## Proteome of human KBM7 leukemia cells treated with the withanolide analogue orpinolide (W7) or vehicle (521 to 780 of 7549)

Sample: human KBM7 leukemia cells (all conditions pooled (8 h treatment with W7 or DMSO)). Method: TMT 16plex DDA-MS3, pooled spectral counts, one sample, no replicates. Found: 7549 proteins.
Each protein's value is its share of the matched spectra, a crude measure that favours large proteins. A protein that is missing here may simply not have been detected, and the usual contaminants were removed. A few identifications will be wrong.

| Rank | Gene | Protein id | Protein name | Abundance (ppm) |
| --- | --- | --- | --- | --- |
| 521 | OSBP | P22059 | Oxysterol-binding protein 1 | 370 |
| 522 | RPS11 | P62280 | Small ribosomal subunit protein uS17 | 370 |
| 523 | EIF3E | P60228 | Eukaryotic translation initiation factor 3 subunit E | 370 |
| 524 | NKRF | O15226 | NF-kappa-B-repressing factor | 370 |
| 525 | TAF15 | Q92804 | TATA-binding protein-associated factor 2N | 370 |
| 526 | RAD50 | Q92878 | DNA repair protein RAD50 | 370 |
| 527 | HP1BP3 | Q5SSJ5 | Heterochromatin protein 1-binding protein 3 | 370 |
| 528 | LONP1 | P36776 | Lon protease homolog, mitochondrial | 360 |
| 529 | PDIA6 | Q15084 | Protein disulfide-isomerase A6 | 360 |
| 530 | ACTR2 | P61160 | Actin-related protein 2 | 360 |
| 531 | UBQLN1 | Q9UMX0 | Ubiquilin-1 | 360 |
| 532 | DIDO1 | Q9BTC0 | Death-inducer obliterator 1 | 360 |
| 533 | KMT2A | Q03164 | Histone-lysine N-methyltransferase 2A | 360 |
| 534 | API5 | Q9BZZ5 | Apoptosis inhibitor 5 | 360 |
| 535 | AHCTF1 | Q8WYP5 | Protein ELYS | 360 |
| 536 | ZFR | Q96KR1 | Zinc finger RNA-binding protein | 360 |
| 537 | ATAD3A | Q9NVI7 | ATPase family AAA domain-containing protein 3A | 360 |
| 538 | KIF11 | P52732 | Kinesin-like protein KIF11 | 360 |
| 539 | HK1 | P19367 | Hexokinase-1 | 360 |
| 540 | TRRAP | Q9Y4A5 | Transformation/transcription domain-associated protein | 360 |
| 541 | GOT2 | P00505 | Aspartate aminotransferase, mitochondrial | 360 |
| 542 | NUP133 | Q8WUM0 | Nuclear pore complex protein Nup133 | 360 |
| 543 | RUVBL1 | Q9Y265 | RuvB-like 1 | 360 |
| 544 | RPS16 | P62249 | Small ribosomal subunit protein uS9 | 360 |
| 545 | CIT | O14578 | Citron Rho-interacting kinase | 360 |
| 546 | HLA-A | P04439 | HLA class I histocompatibility antigen, A alpha chain | 360 |
| 547 | CYRIB | Q9NUQ9 | CYFIP-related Rac1 interactor B | 360 |
| 548 | RBBP7 | Q16576 | Histone-binding protein RBBP7 | 360 |
| 549 | ACTR3 | P61158 | Actin-related protein 3 | 360 |
| 550 | SPTBN2 | O15020 | Spectrin beta chain, non-erythrocytic 2 | 360 |
| 551 | SF3A1 | Q15459 | Splicing factor 3A subunit 1 | 360 |
| 552 | RANGAP1 | P46060 | Ran GTPase-activating protein 1 | 360 |
| 553 | POLR1A | O95602 | DNA-directed RNA polymerase I subunit RPA1 | 360 |
| 554 | U2SURP | O15042 | U2 snRNP-associated SURP motif-containing protein | 360 |
| 555 | CORO7 | P57737 | Coronin-7 | 360 |
| 556 | RNF20 | Q5VTR2 | E3 ubiquitin-protein ligase BRE1A | 360 |
| 557 | EIF2A | Q9BY44 | Eukaryotic translation initiation factor 2A | 350 |
| 558 | ANPEP | P15144 | Aminopeptidase N | 350 |
| 559 | ETFA | P13804 | Electron transfer flavoprotein subunit alpha, mitochondrial | 350 |
| 560 | CDC5L | Q99459 | Cell division cycle 5-like protein | 350 |
| 561 | ESYT1 | Q9BSJ8 | Extended synaptotagmin-1 | 350 |
| 562 | CDV3 | Q9UKY7 | Protein CDV3 homolog | 350 |
| 563 | SASH3 | O75995 | SAM and SH3 domain-containing protein 3 | 350 |
| 564 | DDOST | P39656 | Dolichyl-diphosphooligosaccharide--protein glycosyltransferase 48 kDa subunit | 350 |
| 565 | BAZ1A | Q9NRL2 | Bromodomain adjacent to zinc finger domain protein 1A | 350 |
| 566 | CPNE3 | O75131 | Copine-3 | 350 |
| 567 | RPS8 | P62241 | Small ribosomal subunit protein eS8 | 350 |
| 568 | FARSB | Q9NSD9 | Phenylalanine--tRNA ligase beta subunit | 350 |
| 569 | CLASP1 | Q7Z460 | CLIP-associating protein 1 | 350 |
| 570 | SRP72 | O76094 | Signal recognition particle subunit SRP72 | 350 |
| 571 | KIF2C | Q99661 | Kinesin-like protein KIF2C | 350 |
| 572 | YWHAH | Q04917 | 14-3-3 protein eta | 350 |
| 573 | PHF3 | Q92576 | PHD finger protein 3 | 350 |
| 574 | SATB1 | Q01826 | DNA-binding protein SATB1 | 350 |
| 575 | HMGN2 | P05204 | Non-histone chromosomal protein HMG-17 | 350 |
| 576 | DECR1 | Q16698 | 2,4-dienoyl-CoA reductase [(3E)-enoyl-CoA-producing], mitochondrial | 350 |
| 577 | RPL19 | P84098 | Large ribosomal subunit protein eL19 | 350 |
| 578 | ELAVL1 | Q15717 | ELAV-like protein 1 | 350 |
| 579 | NUP160 | Q12769 | Nuclear pore complex protein Nup160 | 350 |
| 580 | RPS5 | P46782 | Small ribosomal subunit protein uS7 | 350 |
| 581 | KDM2A | Q9Y2K7 | Lysine-specific demethylase 2A | 350 |
| 582 | ANKHD1 | Q8IWZ3 | Ankyrin repeat and KH domain-containing protein 1 | 350 |
| 583 | LIG1 | P18858 | DNA ligase 1 | 350 |
| 584 | CAPN1 | P07384 | Calpain-1 catalytic subunit | 350 |
| 585 | MTREX | P42285 | Exosome RNA helicase MTR4 | 350 |
| 586 | NDUFS1 | P28331 | NADH-ubiquinone oxidoreductase 75 kDa subunit, mitochondrial | 350 |
| 587 | UHRF1 | Q96T88 | E3 ubiquitin-protein ligase UHRF1 | 350 |
| 588 | TNKS1BP1 | Q9C0C2 | 182 kDa tankyrase-1-binding protein | 350 |
| 589 | CTSC | P53634 | Dipeptidyl peptidase 1 | 350 |
| 590 | STAT1 | P42224 | Signal transducer and activator of transcription 1-alpha/beta | 340 |
| 591 | PPM1G | O15355 | Protein phosphatase 1G | 340 |
| 592 | GIGYF2 | Q6Y7W6 | GRB10-interacting GYF protein 2 | 340 |
| 593 | HCLS1 | P14317 | Hematopoietic lineage cell-specific protein | 340 |
| 594 | RPN2 | P04844 | Dolichyl-diphosphooligosaccharide--protein glycosyltransferase subunit 2 | 340 |
| 595 | FARSA | Q9Y285 | Phenylalanine--tRNA ligase alpha subunit | 340 |
| 596 | ARFGEF1 | Q9Y6D6 | Brefeldin A-inhibited guanine nucleotide-exchange protein 1 | 340 |
| 597 | UTP20 | O75691 | Small subunit processome component 20 homolog | 340 |
| 598 | GRWD1 | Q9BQ67 | Glutamate-rich WD repeat-containing protein 1 | 340 |
| 599 | CCAR1 | Q8IX12 | Cell division cycle and apoptosis regulator protein 1 | 340 |
| 600 | SET | Q01105 | Protein SET | 340 |
| 601 | ADAM10 | O14672 | Disintegrin and metalloproteinase domain-containing protein 10 | 340 |
| 602 | DNM2 | P50570 | Dynamin-2 | 340 |
| 603 | RARS1 | P54136 | Arginine--tRNA ligase, cytoplasmic | 340 |
| 604 | MSH6 | P52701 | DNA mismatch repair protein Msh6 | 340 |
| 605 | HEATR1 | Q9H583 | HEAT repeat-containing protein 1 | 340 |
| 606 | ANXA5 | P08758 | Annexin A5 | 340 |
| 607 | CAST | P20810 | Calpastatin | 340 |
| 608 | PNP | P00491 | Purine nucleoside phosphorylase | 340 |
| 609 | RPS7 | P62081 | Small ribosomal subunit protein eS7 | 340 |
| 610 | CCDC88A | Q3V6T2 | Girdin | 340 |
| 611 | EPB41 | P11171 | Protein 4.1 | 340 |
| 612 | ST13 | P50502 | Hsc70-interacting protein | 340 |
| 613 | RPL30 | P62888 | Large ribosomal subunit protein eL30 | 340 |
| 614 | VPS35 | Q96QK1 | Vacuolar protein sorting-associated protein 35 | 340 |
| 615 | RHOA | P61586 | Transforming protein RhoA | 340 |
| 616 | TPX2 | Q9ULW0 | Targeting protein for Xklp2 | 340 |
| 617 | LTA4H | P09960 | Leukotriene A-4 hydrolase | 340 |
| 618 | DOCK11 | Q5JSL3 | Dedicator of cytokinesis protein 11 | 340 |
| 619 | PPIP5K2 | O43314 | Inositol hexakisphosphate and diphosphoinositol-pentakisphosphate kinase 2 | 330 |
| 620 | UCHL1 | P09936 | Ubiquitin carboxyl-terminal hydrolase isozyme L1 | 330 |
| 621 | KDM3B | Q7LBC6 | Lysine-specific demethylase 3B | 330 |
| 622 | RPL13A | P40429 | Large ribosomal subunit protein uL13 | 330 |
| 623 | SRP68 | Q9UHB9 | Signal recognition particle subunit SRP68 | 330 |
| 624 | DLAT | P10515 | Dihydrolipoyllysine-residue acetyltransferase component of pyruvate dehydrogenase complex, mitochondrial | 330 |
| 625 | CEP170 | Q5SW79 | Centrosomal protein of 170 kDa | 330 |
| 626 | ABCE1 | P61221 | ATP-binding cassette sub-family E member 1 | 330 |
| 627 | ALDH9A1 | P49189 | 4-trimethylaminobutyraldehyde dehydrogenase | 330 |
| 628 | RPL13 | P26373 | Large ribosomal subunit protein eL13 | 330 |
| 629 | PSMC4 | P43686 | 26S proteasome regulatory subunit 6B | 330 |
| 630 | CUL4B | Q13620 | Cullin-4B | 330 |
| 631 | PML | P29590 | Protein PML | 330 |
| 632 | PSMD11 | O00231 | 26S proteasome non-ATPase regulatory subunit 11 | 330 |
| 633 | RSL1D1 | O76021 | Ribosomal L1 domain-containing protein 1 | 330 |
| 634 | DDX24 | Q9GZR7 | ATP-dependent RNA helicase DDX24 | 330 |
| 635 | ARHGEF2 | Q92974 | Rho guanine nucleotide exchange factor 2 | 330 |
| 636 | UGP2 | Q16851 | UTP--glucose-1-phosphate uridylyltransferase | 330 |
| 637 | HMGB2 | P26583 | High mobility group protein B2 | 330 |
| 638 | PHF6 | Q8IWS0 | PHD finger protein 6 | 330 |
| 639 | HDAC1 | Q13547 | Histone deacetylase 1 | 330 |
| 640 | RPS12 | P25398 | Small ribosomal subunit protein eS12 | 330 |
| 641 | OGA | O60502 | Protein O-GlcNAcase | 330 |
| 642 | BIRC6 | Q9NR09 | Dual E2 ubiquitin-conjugating enzyme/E3 ubiquitin-protein ligase BIRC6 | 330 |
| 643 | HK2 | P52789 | Hexokinase-2 | 330 |
| 644 | HSD17B4 | P51659 | Peroxisomal multifunctional enzyme type 2 | 330 |
| 645 | SUPT5H | O00267 | Transcription elongation factor SPT5 | 330 |
| 646 | FMNL1 | O95466 | Formin-like protein 1 | 330 |
| 647 | OGT | O15294 | UDP-N-acetylglucosamine--peptide N-acetylglucosaminyltransferase 110 kDa subunit | 330 |
| 648 | RPS6KA3 | P51812 | Ribosomal protein S6 kinase alpha-3 | 330 |
| 649 | RAD21 | O60216 | Double-strand-break repair protein rad21 homolog | 320 |
| 650 | PSMC6 | P62333 | 26S proteasome regulatory subunit 10B | 320 |
| 651 | CKAP4 | Q07065 | Cytoskeleton-associated protein 4 | 320 |
| 652 | PPP2CB | P62714 | Serine/threonine-protein phosphatase 2A catalytic subunit beta isoform | 320 |
| 653 | HNRNPA0 | Q13151 | Heterogeneous nuclear ribonucleoprotein A0 | 320 |
| 654 | PLS3 | P13797 | Plastin-3 | 320 |
| 655 | PNPT1 | Q8TCS8 | Polyribonucleotide nucleotidyltransferase 1, mitochondrial | 320 |
| 656 | YWHAG | P61981 | 14-3-3 protein gamma | 320 |
| 657 | POLA1 | P09884 | DNA polymerase alpha catalytic subunit | 320 |
| 658 | CALU | O43852 | Calumenin | 320 |
| 659 | EVL | Q9UI08 | Ena/VASP-like protein | 320 |
| 660 | HSPE1 | P61604 | 10 kDa heat shock protein, mitochondrial | 320 |
| 661 | GATAD2A | Q86YP4 | Transcriptional repressor p66-alpha | 320 |
| 662 | PCNT | O95613 | Pericentrin | 320 |
| 663 | MGA | Q8IWI9 | MAX gene-associated protein | 320 |
| 664 | DST | Q03001 | Dystonin | 320 |
| 665 | RPL27A | P46776 | Large ribosomal subunit protein uL15 | 320 |
| 666 | UBTF | P17480 | Nucleolar transcription factor 1 | 320 |
| 667 | FUS | P35637 | RNA-binding protein FUS | 320 |
| 668 | CARS1 | P49589 | Cysteine--tRNA ligase, cytoplasmic | 320 |
| 669 | LUZP1 | Q86V48 | Leucine zipper protein 1 | 320 |
| 670 | TUBB4B | P68371 | Tubulin beta-4B chain | 320 |
| 671 | ERAP1 | Q9NZ08 | Endoplasmic reticulum aminopeptidase 1 | 320 |
| 672 | ZZEF1 | O43149 | Zinc finger ZZ-type and EF-hand domain-containing protein 1 | 320 |
| 673 | SCRIB | Q14160 | Protein scribble homolog | 320 |
| 674 | EPB41L3 | Q9Y2J2 | Band 4.1-like protein 3 | 320 |
| 675 | SLTM | Q9NWH9 | SAFB-like transcription modulator | 320 |
| 676 | UBE2O | Q9C0C9 | (E3-independent) E2 ubiquitin-conjugating enzyme | 320 |
| 677 | ITGB2 | P05107 | Integrin beta-2 | 320 |
| 678 | TPM4 | P67936 | Tropomyosin alpha-4 chain | 310 |
| 679 | ARHGDIA | P52565 | Rho GDP-dissociation inhibitor 1 | 310 |
| 680 | HNRNPDL | O14979 | Heterogeneous nuclear ribonucleoprotein D-like | 310 |
| 681 | ATP5PO | P48047 | ATP synthase peripheral stalk subunit OSCP, mitochondrial | 310 |
| 682 | NCBP1 | Q09161 | Nuclear cap-binding protein subunit 1 | 310 |
| 683 | RAB5C | P51148 | Ras-related protein Rab-5C | 310 |
| 684 | LETM1 | O95202 | Mitochondrial proton/calcium exchanger protein | 310 |
| 685 | DHX38 | Q92620 | Pre-mRNA-splicing factor ATP-dependent RNA helicase PRP16 | 310 |
| 686 | RPL8 | P62917 | Large ribosomal subunit protein uL2 | 310 |
| 687 | SCAF11 | Q99590 | Protein SCAF11 | 310 |
| 688 | EIF3H | O15372 | Eukaryotic translation initiation factor 3 subunit H | 310 |
| 689 | HNRNPAB | Q99729 | Heterogeneous nuclear ribonucleoprotein A/B | 310 |
| 690 | PPME1 | Q9Y570 | Protein phosphatase methylesterase 1 | 310 |
| 691 | RAP1B | P61224 | Ras-related protein Rap-1b | 310 |
| 692 | G6PD | P11413 | Glucose-6-phosphate 1-dehydrogenase | 310 |
| 693 | PREP | P48147 | Prolyl endopeptidase | 310 |
| 694 | ETFB | P38117 | Electron transfer flavoprotein subunit beta | 310 |
| 695 | AFG3L2 | Q9Y4W6 | Mitochondrial inner membrane m-AAA protease component AFG3L2 | 310 |
| 696 | USP47 | Q96K76 | Ubiquitin carboxyl-terminal hydrolase 47 | 310 |
| 697 | NUP214 | P35658 | Nuclear pore complex protein Nup214 | 310 |
| 698 | BUB1B | O60566 | Mitotic checkpoint serine/threonine-protein kinase BUB1 beta | 310 |
| 699 | RPS14 | P62263 | Small ribosomal subunit protein uS11 | 310 |
| 700 | THOP1 | P52888 | Thimet oligopeptidase | 310 |
| 701 | RPL24 | P83731 | Large ribosomal subunit protein eL24 | 310 |
| 702 | EDC4 | Q6P2E9 | Enhancer of mRNA-decapping protein 4 | 310 |
| 703 | SWAP70 | Q9UH65 | Switch-associated protein 70 | 310 |
| 704 | POLD1 | P28340 | DNA polymerase delta catalytic subunit | 310 |
| 705 | RPS25 | P62851 | Small ribosomal subunit protein eS25 | 300 |
| 706 | RPL27 | P61353 | Large ribosomal subunit protein eL27 | 300 |
| 707 | VASP | P50552 | Vasodilator-stimulated phosphoprotein | 300 |
| 708 | RPS18 | P62269 | Small ribosomal subunit protein uS13 | 300 |
| 709 | MAT2A | P31153 | S-adenosylmethionine synthase isoform type-2 | 300 |
| 710 | PSMA3 | P25788 | Proteasome subunit alpha type-3 | 300 |
| 711 | RPL15 | P61313 | Large ribosomal subunit protein eL15 | 300 |
| 712 | ZC3H18 | Q86VM9 | Zinc finger CCCH domain-containing protein 18 | 300 |
| 713 | SGO2 | Q562F6 | Shugoshin 2 | 300 |
| 714 | LGALS1 | P09382 | Galectin-1 | 300 |
| 715 | SERPINH1 | P50454 | Serpin H1 | 300 |
| 716 | TRIP11 | Q15643 | Thyroid receptor-interacting protein 11 | 300 |
| 717 | PSMD4 | P55036 | 26S proteasome non-ATPase regulatory subunit 4 | 300 |
| 718 | SF1 | Q15637 | Splicing factor 1 | 300 |
| 719 | PLIN3 | O60664 | Perilipin-3 | 300 |
| 720 | UQCRC1 | P31930 | Cytochrome b-c1 complex subunit 1, mitochondrial | 300 |
| 721 | PPP5C | P53041 | Serine/threonine-protein phosphatase 5 | 300 |
| 722 | RBM12 | Q9NTZ6 | RNA-binding protein 12 | 300 |
| 723 | RPS10 | P46783 | Small ribosomal subunit protein eS10 | 300 |
| 724 | CHD1 | O14646 | Chromodomain-helicase-DNA-binding protein 1 | 300 |
| 725 | GRK2 | P25098 | Beta-adrenergic receptor kinase 1 | 300 |
| 726 | SNRNP70 | P08621 | U1 small nuclear ribonucleoprotein 70 kDa | 300 |
| 727 | OLA1 | Q9NTK5 | Obg-like ATPase 1 | 300 |
| 728 | SEC63 | Q9UGP8 | Translocation protein SEC63 homolog | 300 |
| 729 | PSMD13 | Q9UNM6 | 26S proteasome non-ATPase regulatory subunit 13 | 300 |
| 730 | PSMD6 | Q15008 | 26S proteasome non-ATPase regulatory subunit 6 | 300 |
| 731 | RPS15A | P62244 | Small ribosomal subunit protein uS8 | 300 |
| 732 | CLIP1 | P30622 | CAP-Gly domain-containing linker protein 1 | 300 |
| 733 | IPO7 | O95373 | Importin-7 | 300 |
| 734 | SRPRA | P08240 | Signal recognition particle receptor subunit alpha | 300 |
| 735 | PRMT1 | Q99873 | Protein arginine N-methyltransferase 1 | 300 |
| 736 | NSF | P46459 | Vesicle-fusing ATPase | 300 |
| 737 | SRSF4 | Q08170 | Serine/arginine-rich splicing factor 4 | 300 |
| 738 | RPL18A | Q02543 | Large ribosomal subunit protein eL20 | 300 |
| 739 | TAOK3 | Q9H2K8 | Serine/threonine-protein kinase TAO3 | 300 |
| 740 | KMT2D | O14686 | Histone-lysine N-methyltransferase 2D | 290 |
| 741 | SUGT1 | Q9Y2Z0 | Protein SGT1 homolog | 290 |
| 742 | DDX19A | Q9NUU7 | ATP-dependent RNA helicase DDX19A | 290 |
| 743 | UBA6 | A0AVT1 | Ubiquitin-like modifier-activating enzyme 6 | 290 |
| 744 | LRRC59 | Q96AG4 | Leucine-rich repeat-containing protein 59 | 290 |
| 745 | GNAI2 | P04899 | Guanine nucleotide-binding protein G(i) subunit alpha-2 | 290 |
| 746 | ECH1 | Q13011 | Delta(3,5)-Delta(2,4)-dienoyl-CoA isomerase, mitochondrial | 290 |
| 747 | RECQL | P46063 | ATP-dependent DNA helicase Q1 | 290 |
| 748 | AP1G1 | O43747 | AP-1 complex subunit gamma-1 | 290 |
| 749 | PACSIN2 | Q9UNF0 | Protein kinase C and casein kinase substrate in neurons protein 2 | 290 |
| 750 | ERP29 | P30040 | Endoplasmic reticulum resident protein 29 | 290 |
| 751 | H1-2 | P16403 | Histone H1.2 | 290 |
| 752 | NCAPH | Q15003 | Condensin complex subunit 2 | 290 |
| 753 | RANBP1 | P43487 | Ran-specific GTPase-activating protein | 290 |
| 754 | PDHA1 | P08559 | Pyruvate dehydrogenase E1 component subunit alpha, somatic form, mitochondrial | 290 |
| 755 | SEPTIN2 | Q15019 | Septin-2 | 290 |
| 756 | PFKL | P17858 | ATP-dependent 6-phosphofructokinase, liver type | 290 |
| 757 | OTUB1 | Q96FW1 | Ubiquitin thioesterase OTUB1 | 290 |
| 758 | FEN1 | P39748 | Flap endonuclease 1 | 290 |
| 759 | ROCK2 | O75116 | Rho-associated protein kinase 2 | 290 |
| 760 | MDH1 | P40925 | Malate dehydrogenase, cytoplasmic | 290 |
| 761 | ECPAS | Q5VYK3 | Proteasome adapter and scaffold protein ECM29 | 290 |
| 762 | MSH2 | P43246 | DNA mismatch repair protein Msh2 | 290 |
| 763 | PTPN6 | P29350 | Tyrosine-protein phosphatase non-receptor type 6 | 290 |
| 764 | CYFIP1 | Q7L576 | Cytoplasmic FMR1-interacting protein 1 | 290 |
| 765 | TXNDC5 | Q8NBS9 | Thioredoxin domain-containing protein 5 | 290 |
| 766 | MYO1F | O00160 | Unconventional myosin-If | 290 |
| 767 | WDHD1 | O75717 | WD repeat and HMG-box DNA-binding protein 1 | 290 |
| 768 | ZC3H11A | O75152 | Zinc finger CCCH domain-containing protein 11A | 290 |
| 769 | EIF3I | Q13347 | Eukaryotic translation initiation factor 3 subunit I | 290 |
| 770 | RBM17 | Q96I25 | Splicing factor 45 | 290 |
| 771 | DNAJC13 | O75165 | DnaJ homolog subfamily C member 13 | 290 |
| 772 | RAB11A | P62491 | Ras-related protein Rab-11A | 290 |
| 773 | MAP1A | P78559 | Microtubule-associated protein 1A | 290 |
| 774 | CUX1 | P39880 | Homeobox protein cut-like 1 | 290 |
| 775 | HLA-B | P01889 | HLA class I histocompatibility antigen, B alpha chain | 290 |
| 776 | RPL11 | P62913 | Large ribosomal subunit protein uL5 | 290 |
| 777 | SRSF3 | P84103 | Serine/arginine-rich splicing factor 3 | 290 |
| 778 | CLPX | O76031 | ATP-dependent clpX-like chaperone, mitochondrial | 290 |
| 779 | HGS | O14964 | Hepatocyte growth factor-regulated tyrosine kinase substrate | 290 |
| 780 | PSME3 | P61289 | Proteasome activator complex subunit 3 | 290 |